Title: PF3D7_1439900 triosephosphate isomerase, Plasmodium falciparum

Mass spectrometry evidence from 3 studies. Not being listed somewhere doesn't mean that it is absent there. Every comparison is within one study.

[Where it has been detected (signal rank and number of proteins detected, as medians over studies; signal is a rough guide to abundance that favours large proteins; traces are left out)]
• cultured cells | rank 120 of 440 (1 study)
• cultured cells (Plasmodium falciparum with Homo sapiens) | rank 500 of 2500 (1 study)

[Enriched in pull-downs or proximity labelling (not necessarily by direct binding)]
• anti-HA immunoprecipitates from Plasmodium falciparum DiCre clone II3 parasites in human erythrocytes at 16 h post-invasion | PfAP2-P-3HA pull-down vs control pull-down | 11-fold (n=3)